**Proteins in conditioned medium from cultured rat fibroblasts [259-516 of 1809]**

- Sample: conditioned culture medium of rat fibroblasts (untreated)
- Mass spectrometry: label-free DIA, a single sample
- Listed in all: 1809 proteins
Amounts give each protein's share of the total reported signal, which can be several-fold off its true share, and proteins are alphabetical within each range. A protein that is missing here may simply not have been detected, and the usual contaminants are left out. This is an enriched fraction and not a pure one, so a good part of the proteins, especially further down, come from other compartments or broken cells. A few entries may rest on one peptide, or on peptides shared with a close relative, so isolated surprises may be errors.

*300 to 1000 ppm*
- Aars1 (Alanine--tRNA ligase, cytoplasmic) [P50475]: usual location: cytoplasm and nucleus
- Actr2 (Actin-related protein 2) [Q5M7U6]: usual location: cytoplasm and cytoskeleton
- Actr3 (Actin-related protein 3) [Q4V7C7]: usual location: cytoplasm and cytoskeleton
- Ahsa1 (Activator of 90 kDa heat shock protein ATPase homolog 1) [B0BN63]
- Aimp1 [A0A8I6A263]
- Ak3 (GTP:AMP phosphotransferase AK3, mitochondrial) [P29411]: usual location: mitochondrion
- Akr1b10 (aldose reductase) [Q6AY99]
- Akr1e2 (1,5-anhydro-D-fructose reductase) [Q5U1Y4]: usual location: cytoplasm
- Aldh9a1 (4-trimethylaminobutyraldehyde dehydrogenase) [Q9JLJ3]: usual location: cytoplasm and cytosol
- Anp32b (Acidic leucine-rich nuclear phosphoprotein 32 family member B) [Q9EST6]: usual location: nucleus
- Apeh (Acylamino-acid-releasing enzyme) [P13676]: usual location: cytoplasm
- Aprt (Adenine phosphoribosyltransferase) [P36972]: usual location: cytoplasm
- Arpc4 (Actin-related protein 2/3 complex subunit 4) [A6IBR0]
- Arpc5 (Actin-related protein 2/3 complex subunit 5) [Q4KLF8]: usual location: cytoplasm and cytoskeleton
- Atp6v1b2 (V-type proton ATPase subunit B, brain isoform) [P62815]: usual location: apical cell membrane and melanosome
- Bag3 (BAG family molecular chaperone regulator 3) [A6IA08]
- Bdh2 (Dehydrogenase/reductase SDR family member 6) [D4A1J4]: usual location: cytoplasm
- Blvrb [A0A8I6AHQ8]
- C19h1orf198 (Similar to human chromosome 1 open reading frame 198) [D3ZY47]
- C1r (Complement C1r subcomponent) [B5DEH7]
- C1s (Complement C1s subcomponent) [Q6P6T1]: usual location: secreted and cell surface
- C3 (Complement C3) [P01026]: usual location: secreted and cell surface
- Cacybp (Calcyclin-binding protein) [Q6AYK6]: usual location: nucleus and cytoplasm
- Cap1 (Adenylyl cyclase-associated protein 1) [Q08163]: usual location: cell membrane
- Capza2 (F-actin-capping protein subunit alpha-2) [Q3T1K5]
- Cast (Calpastatin) [P27321]
- Cavin1 (Caveolae-associated protein 1) [P85125]: usual location: membrane and caveola
- Ccn5 (CCN family member 5) [Q9JHC6]: usual location: secreted
- Cct8 (T-complex protein 1 subunit theta) [D4ACB8]
- Cdh2 (Cadherin-2) [Q9Z1Y3]: usual location: cell membrane and sarcolemma
- Cdv3 (Protein CDV3 homolog) [Q5XIM5]: usual location: cytoplasm
- Cemip (hyaluronoglucosaminidase) [D3ZWI0]
- Cgref1 (Cell growth regulator with EF hand domain protein 1) [P97586]: usual location: secreted
- Clic1 (Chloride intracellular channel protein 1) [Q6MG61]: usual location: nucleus and cytoplasm
- Cltc (Clathrin heavy chain 1) [P11442]: usual location: cytoplasmic vesicle membrane and membrane
- Cmpk1 (UMP-CMP kinase) [Q4KM73]: usual location: nucleus and cytoplasm
- Cnn3 (Calponin-3) [P37397]
- Col15a1 (Collagen type XV alpha 1 chain) [A0A0G2JV12]
- Col18a1 (Collagen alpha-1(XVIII) chain) [A0A8I6GLR1]
- Col2a1 (Collagen alpha-1(II) chain) [P05539]: usual location: secreted and extracellular space
- Col6a1 (Collagen alpha-1(VI) chain) [D3ZUL3]
- Col8a1 (Collagen type VIII alpha 1 chain) [A0A8I6AA24]
- Colgalt1 (procollagen galactosyltransferase) [A6K9X0]
- Coro1a (Coronin-1A) [Q91ZN1]: usual location: cytoplasm and cytoskeleton
- Cox5a (Cytochrome c oxidase subunit 5A, mitochondrial) [P11240]: usual location: mitochondrion
- Cpe (Carboxypeptidase E) [P15087]: usual location: cytoplasmic vesicle and secretory vesicle
- Cpq (Carboxypeptidase Q) [Q6IRK9]: usual location: endoplasmic reticulum and Golgi
- Crk (Adapter molecule crk) [Q63768]: usual location: cytoplasm and cell membrane
- Cspg4 (Chondroitin sulfate proteoglycan 4) [Q00657]: usual location: cell membrane and apical cell membrane
- Ctsf (Cathepsin F) [Q499S6]
- Cuta (Protein CutA) [Q6MGD0]
- Cycs (Cytochrome c, somatic) [P62898]: usual location: mitochondrion
- Dbi (Acyl-CoA-binding protein) [P11030]: usual location: endoplasmic reticulum and Golgi
- Dbnl (Drebrin-like protein) [Q9JHL4]: usual location: cytoplasm and cytoskeleton
- Ddah2 (Putative hydrolase DDAH2) [Q6MG60]: usual location: cytoplasm and mitochondrion
- Ddt (D-dopachrome decarboxylase) [P80254]: usual location: cytoplasm
- Ddx39b (Spliceosome RNA helicase Ddx39b) [Q63413]: usual location: nucleus and cytoplasm
- Ddx46 (Probable ATP-dependent RNA helicase DDX46) [Q62780]: usual location: nucleus and cajal body
- Dld (Dihydrolipoyl dehydrogenase, mitochondrial) [Q6P6R2]: usual location: mitochondrion and nucleus
- Dnase2 (Deoxyribonuclease-2-alpha) [Q9QZK8]: usual location: lysosome
- Dync1li2 (Cytoplasmic dynein 1 light intermediate chain 2) [Q62698]: usual location: cytoplasm and cytoskeleton
- Eci1 (Enoyl-CoA delta isomerase 1, mitochondrial) [P23965]: usual location: mitochondrion
- Eef1b2 (Elongation factor 1-beta) [A6IPG1]
- Eif2a (Eukaryotic translation initiation factor 2A) [D3ZUV3]
- Eif4ebp1 (Eukaryotic translation initiation factor 4E-binding protein 1) [Q62622]: usual location: cytoplasm and nucleus
- Eif4h (Eukaryotic translation initiation factor 4H) [Q5XI72]: usual location: cytoplasm and perinuclear region
- Elavl1 (ELAV-like protein 1) [B5DF91]: usual location: cytoplasm and nucleus
- Emilin1 (Elastin microfibril interfacer 1) [D3Z9E1]
- Eml2 (Echinoderm microtubule-associated protein-like 2) [Q6P6T4]: usual location: cytoplasm and cytoskeleton
- Eno2 (Gamma-enolase) [P07323]: usual location: cytoplasm and cell membrane
- Eprs1 (Bifunctional glutamate/proline--tRNA ligase) [A0A8I6GJ92]
- Erp44 (Endoplasmic reticulum resident protein 44) [A6KJF6]
- Ewsr1 (EWS RNA-binding protein 1) [B1WC50]
- Fabp4 (Fatty acid-binding protein, adipocyte) [P70623]: usual location: cytoplasm and nucleus
- Fam3c (Protein FAM3C) [Q810F4]: usual location: secreted and cytoplasmic vesicle
- Fasn (Fatty acid synthase) [P12785]: usual location: cytoplasm and melanosome
- Fbln5 (Fibulin-5) [Q9WVH8]: usual location: secreted and extracellular space
- Fdps (Farnesyl pyrophosphate synthase) [P05369]: usual location: cytoplasm
- Fkbp10 (peptidylprolyl isomerase) [Q5U2V1]
- Fkbp3 (peptidylprolyl isomerase) [G3V6L9]
- Fkbp9 (Peptidyl-prolyl cis-trans isomerase FKBP9) [Q66H94]: usual location: endoplasmic reticulum
- Flnb (Filamin B) [A0A0G2JXT8]
- Flnc (Filamin-C) [D3ZHA0]: usual location: cytoplasm and membrane
- Fscn1 (Fascin) [P85845]: usual location: cytoplasm and cytosol
- Fuca1 (Tissue alpha-L-fucosidase) [P17164]: usual location: lysosome
- G6pdx (Glucose-6-phosphate 1-dehydrogenase) [P05370]: usual location: cytoplasm and cytosol
- Gaa (Lysosomal alpha-glucosidase) [Q6P7A9]: usual location: lysosome
- Gars1 (Glycine--tRNA ligase) [Q5I0G4]: usual location: cytoplasm and mitochondrion
- Gdi1 (Rab GDP dissociation inhibitor alpha) [P50398]: usual location: cytoplasm and Golgi
- Got1 (Aspartate aminotransferase, cytoplasmic) [P13221]: usual location: cytoplasm
- Gpx7 (Glutathione peroxidase) [D3ZQI1]
- Grem1 (Gremlin-1) [O35793]: usual location: secreted
- Gsta3 (Glutathione S-transferase alpha-3) [P04904]: usual location: cytoplasm
- H1-0 (Histone H1.0) [P43278]: usual location: nucleus and chromosome
- H3-3b (Histone H3.3) [P84245]: usual location: nucleus and chromosome
- Hadhb (Trifunctional enzyme subunit beta, mitochondrial) [Q60587]: usual location: mitochondrion and endoplasmic reticulum
- Hcls1 (Hematopoietic cell specific Lyn substrate 1) [F7F5Q9]
- Hexb (Beta-hexosaminidase subunit beta) [Q6AXR4]: usual location: lysosome and cytoplasmic vesicle
- Hibadh (3-hydroxyisobutyrate dehydrogenase, mitochondrial) [P29266]: usual location: mitochondrion
- Hnrnpa1 (Heterogeneous nuclear ribonucleoprotein A1) [P04256]: usual location: nucleus and cytoplasm
- Hnrnpk (Heterogeneous nuclear ribonucleoprotein K) [P61980]: usual location: cytoplasm and nucleus
- Hnrnpl (Heterogeneous nuclear ribonucleoprotein L) [F1LQ48]: usual location: nucleus and nucleoplasm
- Htra1 (Serine protease HTRA1) [Q9QZK5]: usual location: cell membrane and secreted
- Impa1 (Inositol monophosphatase 1) [P97697]: usual location: cytoplasm
- Iqgap1 [G3V7Q7]
- Islr (Immunoglobulin superfamily containing leucine-rich repeat protein) [B1H232]
- Khsrp (Far upstream element-binding protein 2) [Q99PF5]: usual location: nucleus and cytoplasm
- Lama2 (Laminin subunit alpha 2) [A0A0G2JWX2]
- Lama4 (Laminin subunit alpha-4) [F1LTF8]
- Lama5 (Laminin subunit alpha-5) [F1MAN8]
- Lgals3 (Galectin-3) [P08699]: usual location: cytoplasm and nucleus
- Lgals3bp (Galectin-3-binding protein) [O70513]: usual location: secreted and extracellular space
- Lima1 (LIM domain and actin-binding protein 1) [F1LR10]: usual location: cytoplasm and cell junction
- LOC103692210 [A0A8I6G807]
- Lrp1 (Prolow-density lipoprotein receptor-related protein 1) [G3V928]: usual location: cell membrane and membrane
- Lsp1 (Lymphocyte-specific protein 1) [A0A8I5ZYW3]
- Lta4h (Leukotriene A-4 hydrolase) [P30349]: usual location: cytoplasm
- Ltbp1 (Latent-transforming growth factor beta-binding protein 1) [Q00918]: usual location: secreted and extracellular space
- Lum (Lumican) [P51886]: usual location: secreted and extracellular space
- Man2b1 (Alpha-mannosidase) [F7FG85]
- Map1a (Microtubule-associated protein 1A) [P34926]: usual location: cytoplasm and cytoskeleton
- Map6 (Microtubule-associated protein 6) [Q63560]: usual location: cytoplasm and cytoskeleton
- Mmp12 (Macrophage metalloelastase) [Q63341]: usual location: secreted and extracellular space
- Mxra8 (Matrix remodeling-associated protein 8) [Q5XI43]: usual location: cell membrane and cell junction
- Mydgf (Myeloid-derived growth factor) [A0A8I5ZTQ0]
- Myh10 (Myosin-10) [Q9JLT0]: usual location: cell projection and lamellipodium
- Naca (Nascent polypeptide associated complex subunit alpha) [M0R9L0]
- Ncam1 (Neural cell adhesion molecule 1) [P13596]: usual location: cell membrane
- Nid2 (Nidogen-2) [B5DFC9]: usual location: secreted and extracellular space
- Nit1 (Deaminated glutathione amidase) [Q7TQ94]: usual location: mitochondrion and cytoplasm
- Nono (Non-POU domain-containing octamer-binding protein) [Q5FVM4]: usual location: nucleus and nucleolus
- Npc2 (NPC intracellular cholesterol transporter 2) [A0A8I6AWS0]
- Nppa (Natriuretic peptides A) [P01161]: usual location: secreted and perikaryon
- Nqo1 (NAD(P)H dehydrogenase [quinone] 1) [P05982]: usual location: cytoplasm and cytosol
- Nucb2 (Nucleobindin-2) [Q9JI85]: usual location: Golgi and endoplasmic reticulum
- Oaf (Out at first protein homolog) [Q6AYE5]
- P4ha1 (Prolyl 4-hydroxylase subunit alpha-1) [P54001]: usual location: endoplasmic reticulum
- P4hb (Protein disulfide-isomerase) [P04785]: usual location: endoplasmic reticulum and melanosome
- Pa2g4 (Proliferation-associated protein 2G4) [Q6AYD3]: usual location: cytoplasm and nucleus
- Pabpc1 (Polyadenylate-binding protein 1) [Q9EPH8]: usual location: cytoplasm and stress granule
- Paics (Bifunctional phosphoribosylaminoimidazole carboxylase/phosphoribosylaminoimidazole succinocarboxamide synthetase) [P51583]
- Pdcd6ip (Programmed cell death 6-interacting protein) [Q9QZA2]: usual location: cytoplasm and cytosol
- Pdia4 (Protein disulfide-isomerase A4) [P38659]: usual location: endoplasmic reticulum and melanosome
- Pdlim5 (PDZ and LIM domain protein 5) [Q62920]: usual location: postsynaptic density and presynapse
- Pdlim7 (PDZ and LIM domain protein 7) [Q9Z1Z9]: usual location: cytoplasm and cytoskeleton
- Pepd (Xaa-Pro dipeptidase) [Q5I0D7]
- Pfn2 (Profilin-2) [Q9EPC6]: usual location: cytoplasm and cytoskeleton
- Pgrmc1 (Membrane-associated progesterone receptor component 1) [P70580]: usual location: microsome membrane and smooth endoplasmic reticulum membrane
- Phgdh (D-3-phosphoglycerate dehydrogenase) [O08651]
- Plbd2 (Putative phospholipase B-like 2) [Q4QQW8]: usual location: lysosome
- Plec (Plectin) [P30427]: usual location: cytoplasm and cytoskeleton
- Plod1 (Procollagen-lysine,2-oxoglutarate 5-dioxygenase 1) [Q63321]: usual location: rough endoplasmic reticulum membrane
- Pltp (Phospholipid transfer protein) [E9PSP1]
- Plxnb2 (Plexin-B2) [A0A0G2K2Y9]
- Pnp (Purine nucleoside phosphorylase) [P85973]: usual location: cytoplasm
- Ppp1r12a (Protein phosphatase 1 regulatory subunit 12A) [Q10728]: usual location: cytoplasm and cytoskeleton
- Psap (Prosaposin) [P10960]: usual location: lysosome and secreted
- Psma8 (Proteasome subunit alpha type) [F1M6I7]
- Psmb1 (Proteasome subunit beta type-1) [P18421]: usual location: cytoplasm and nucleus
- Psmb6 (Proteasome subunit beta type-6) [P28073]: usual location: cytoplasm and nucleus
- Psmd9 (26S proteasome non-ATPase regulatory subunit 9) [Q9WTV5]
- Ptgr1 (Prostaglandin reductase 1) [P97584]: usual location: cytoplasm
- Ptk7 (Inactive tyrosine-protein kinase 7) [A0A8I6ALM9]
- Pxdn (Peroxidasin) [A0A0G2JWB6]
- Rack1 (Small ribosomal subunit protein RACK1) [P63245]: usual location: cell membrane and cytoplasm
- Ran (GTP-binding nuclear protein Ran) [P62828]: usual location: nucleus and cytoplasm
- Rbp1 (Retinol-binding protein 1) [P02696]: usual location: cytoplasm and lipid droplet
- Rcn2 (Reticulocalbin-2) [Q62703]: usual location: endoplasmic reticulum
- Renbp (N-acylglucosamine 2-epimerase) [P51607]
- Rhoa (Transforming protein RhoA) [P61589]: usual location: cell membrane and cytoplasm
- Rnaset2 [A0A0G2K9L0]
- Rpl14 (Large ribosomal subunit protein eL14) [Q63507]: usual location: cytoplasm
- Rpl18 (Large ribosomal subunit protein eL18) [P12001]: usual location: cytoplasm and cytosol
- Rpl19 (Large ribosomal subunit protein eL19) [P84100]: usual location: cytoplasm
- Rpl22 (Large ribosomal subunit protein eL22) [P47198]: usual location: cytoplasm
- Rpl24 (Large ribosomal subunit protein eL24) [P83732]: usual location: cytoplasm
- Rpl5 (Large ribosomal subunit protein uL18) [P09895]: usual location: cytoplasm and nucleus
- Rpl6 (Large ribosomal subunit protein eL6) [P21533]: usual location: cytoplasm and cytosol
- Rpl7a (Large ribosomal subunit protein eL8) [P62425]: usual location: cytoplasm
- Rplp2 (Large ribosomal subunit protein P2) [P02401]
- Rps14 (Small ribosomal subunit protein uS11) [P13471]: usual location: cytoplasm and nucleus
- Rps16 (Small ribosomal subunit protein uS9) [P62250]: usual location: cytoplasm and nucleus
- Rps18 (Small ribosomal subunit protein uS13) [P62271]: usual location: cytoplasm
- Rps2 (Small ribosomal subunit protein uS5) [P27952]: usual location: cytoplasm and nucleus
- Rps21 (Small ribosomal subunit protein eS21) [P05765]: usual location: cytoplasm and cytosol
- Rps24 (Small ribosomal subunit protein eS24) [P62850]: usual location: cytoplasm and nucleus
- Rps26 (Small ribosomal subunit protein eS26) [P62856]: usual location: cytoplasm and cytosol
- Rps3a (Small ribosomal subunit protein eS1) [P49242]: usual location: cytoplasm and nucleus
- Rps9 (Small ribosomal subunit protein uS4) [P29314]: usual location: cytoplasm and nucleus
- S100a4 (Protein S100-A4) [P05942]: usual location: secreted and nucleus
- Sec31a (Protein transport protein Sec31A) [Q9Z2Q1]: usual location: cytoplasm and cytoplasmic vesicle
- Serpina9 (Serpin family A member 9) [D3ZAT4]
- Serpinb6a (Serpin B6) [A0A8I6A6H8]
- Serping1 (Plasma protease C1 inhibitor) [Q6P734]: usual location: secreted
- Sfpq (Splicing factor proline and glutamine rich) [A0A8I6GFD8]
- Sgsh (N-sulfoglucosamine sulfohydrolase) [A0A8I5ZZ84]
- Slc3a2 (Amino acid transporter heavy chain SLC3A2) [Q794F9]: usual location: apical cell membrane and cell membrane
- Smpdl3b (Acid sphingomyelinase-like phosphodiesterase) [Q4V7D9]
- Snd1 (Staphylococcal nuclease domain-containing protein 1) [Q66X93]: usual location: cytoplasm and nucleus
- Sorbs2 (Sorbin and SH3 domain-containing protein 2) [O35413]: usual location: cytoplasm and perinuclear region
- Srm (Spermidine synthase) [Q99MI5]
- Srpx2 (Sushi repeat-containing protein SRPX2) [B5DF94]: usual location: secreted and cytoplasm
- Srsf1 (Serine/arginine-rich splicing factor 1) [D4A9L2]
- Srsf3 (Serine and arginine rich splicing factor 3) [A0A8I6A2P1]
- Stip1 (Stress-induced-phosphoprotein 1) [O35814]: usual location: cytoplasm and nucleus
- Stmn1 (Stathmin) [P13668]: usual location: cytoplasm and cytoskeleton
- Svep1 (Sushi, von Willebrand factor type A, EGF and pentraxin domain-containing protein 1) [P0C6B8]: usual location: secreted and nucleus
- Timm8a (Mitochondrial import inner membrane translocase subunit Tim8 A) [Q9WVA1]: usual location: mitochondrion
- Tmpo (Lamina-associated polypeptide 2, isoform beta) [Q62733]: usual location: nucleus and chromosome
- Tns1 (Tensin 1) [A0A8I6A4G0]
- Tor1aip1 (Torsin-1A-interacting protein 1) [Q5PQX1]: usual location: nucleus
- Tpd52 [F1MAB9]
- Tpm1 (Tropomyosin alpha-1 chain) [P04692]: usual location: cytoplasm and cytoskeleton
- Tpm3 (Tropomyosin alpha-3 chain) [Q63610]: usual location: cytoplasm and cytoskeleton
- Tpp1 (Tripeptidyl-peptidase 1) [Q9EQV6]: usual location: lysosome and melanosome
- Txnl1 (Thioredoxin-like protein 1) [Q920J4]: usual location: cytoplasm and nucleus
- Uap1 (UDP-N-acetylglucosamine pyrophosphorylase 1) [D3ZF39]
- Uba1 (Ubiquitin-like modifier-activating enzyme 1) [Q5U300]: usual location: cytoplasm and mitochondrion
- Ube2n (Ubiquitin-conjugating enzyme E2 N) [Q9EQX9]
- Ube2v2 (Ubiquitin-conjugating enzyme E2 variant 2) [Q7M767]
- Usp5 (Ubiquitin carboxyl-terminal hydrolase) [D3ZVQ0]
- Vegfc (Vascular endothelial growth factor C) [O35757]: usual location: secreted
- Xpnpep1 (Xaa-Pro aminopeptidase 1) [O54975]: usual location: cytoplasm

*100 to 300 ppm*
- Acy1a (Aminoacylase-1A) [Q6AYS7]: usual location: cytoplasm
- Aifm1 (Apoptosis-inducing factor 1, mitochondrial) [Q9JM53]: usual location: mitochondrion and cytoplasm
- Ap2a2 (AP-2 complex subunit alpha-2) [P18484]: usual location: cell membrane and membrane
- Arcn1 (Coatomer subunit delta) [Q66H80]: usual location: cytoplasm and Golgi
- Capzb (F-actin-capping protein subunit beta) [Q5XI32]: usual location: cytoplasm and cytoskeleton
- Cdh13 (Cadherin-13) [Q8R490]
- Cfh (Complement factor H) [G3V9R2]
- Ciapin1 (Anamorsin) [Q5XID1]: usual location: cytoplasm and nucleus
- Clstn1 (Calsyntenin-1) [Q6Q0N0]: usual location: postsynaptic cell membrane and endoplasmic reticulum
- Ctsz (Cathepsin Z) [Q9R1T3]: usual location: secreted
- Dctn2 (Dynactin subunit 2) [Q6AYH5]: usual location: cytoplasm and cytoskeleton
- Decr1 (2,4-dienoyl-CoA reductase [(3E)-enoyl-CoA-producing], mitochondrial) [Q64591]: usual location: mitochondrion
- Efemp2 (EGF containing fibulin extracellular matrix protein 2) [A0A8I5Y8F2]
- Eif5a (Eukaryotic translation initiation factor 5A-1) [Q3T1J1]: usual location: cytoplasm and nucleus
- Etf1 (Eukaryotic peptide chain release factor subunit 1) [Q5U2Q7]: usual location: cytoplasm
- Ezr (Ezrin) [P31977]: usual location: apical cell membrane and cell projection
- Fhl3 (Four and a half LIM domains protein 3) [A0A8I5ZYD8]
- Ggh (Gamma-glutamyl hydrolase) [Q62867]: usual location: secreted and extracellular space
- Got2 (Aspartate aminotransferase, mitochondrial) [P00507]: usual location: mitochondrion and cell membrane
- Gpc4 (Glypican 4) [Q642B0]
- Gsto1 (Glutathione S-transferase omega-1) [Q9Z339]: usual location: cytoplasm and cytosol
- Npm1 (Nucleophosmin) [P13084]: usual location: nucleus and nucleolus
- Pkml1 (Pyruvate kinase) [M0RD14]
- Ppa1 (inorganic diphosphatase) [F7EPH4]
- Prss23 (Serine protease 23) [Q6AY61]: usual location: secreted
- Psmd4 (26S proteasome non-ATPase regulatory subunit 4) [A6K2U1]
- Puf60 (Poly(U)-binding-splicing factor PUF60) [Q9WV25]: usual location: nucleus
- Rpl23 (Large ribosomal subunit protein uL14) [P62832]: usual location: cytoplasm
- Rpl34 (Large ribosomal subunit protein eL34) [P11250]: usual location: cytoplasm and cytosol
- Snx2 (Sorting nexin-2) [A0A8I6A678]
- Sptbn1 (Spectrin beta chain) [G3V6S0]
- Trim28 (Transcription intermediary factor 1-beta) [O08629]: usual location: nucleus
- Usp14 (Ubiquitin carboxyl-terminal hydrolase) [A0A8I5ZY29]
- Vars1 (Valine--tRNA ligase) [Q04462]
- Vasp (Vasodilator-stimulated phosphoprotein) [F7EWC1]